# Tyrosine phosphorylation in human LS174T colorectal carcinoma cells after a regorafenib, erlotinib and GDC-0994 combination

LS174T colorectal carcinoma cells were treated for 2 hours with an optimized low-dose combination of three kinase inhibitors or with DMSO vehicle, and phosphotyrosine peptides were immunoprecipitated and measured by label-free mass spectrometry. Regorafenib is a multikinase inhibitor, erlotinib blocks the EGF receptor kinase, and GDC-0994 (ravoxertinib) inhibits ERK1/2.

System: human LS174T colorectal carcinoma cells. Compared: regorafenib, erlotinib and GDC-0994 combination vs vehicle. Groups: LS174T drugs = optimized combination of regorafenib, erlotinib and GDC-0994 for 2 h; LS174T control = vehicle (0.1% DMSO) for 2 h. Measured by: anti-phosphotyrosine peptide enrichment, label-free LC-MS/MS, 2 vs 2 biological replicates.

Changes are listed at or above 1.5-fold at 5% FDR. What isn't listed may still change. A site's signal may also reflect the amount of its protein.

Of 1378 phosphorylation sites compared, none was higher and 4 lower in “LS174T drugs” than in “LS174T control”.

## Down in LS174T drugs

| gene | site | accession | description | factor | consistent replicates | q |
| --- | --- | --- | --- | --- | --- | --- |
| RIPK2 | Y381 | O43353 | Receptor-interacting serine/threonine-protein kinase 2 | 29× | 2/2 | 0.0008 |
| PARD3B | Y1056 | Q8TEW8 | Partitioning defective 3 homolog B | 12× | 2/2 | 0.05 |
| GAB1 | Y659 | Q13480 | GRB2-associated-binding protein 1 | 9.2× | 2/2 | 0.005 |
| GAREM1 | Y453 | Q9H706 | GRB2-associated and regulator of MAPK protein 1 | 8.1× | 2/2 | 0.02 |

Decreases at GAB1 Y659 and at the GRB2-binding adaptor GAREM1 are consistent with reduced receptor tyrosine kinase signalling, as expected from EGFR inhibition by erlotinib. RIPK2 Y381 also drops sharply, an effect plausibly due to off-target binding of regorafenib or erlotinib to RIPK2.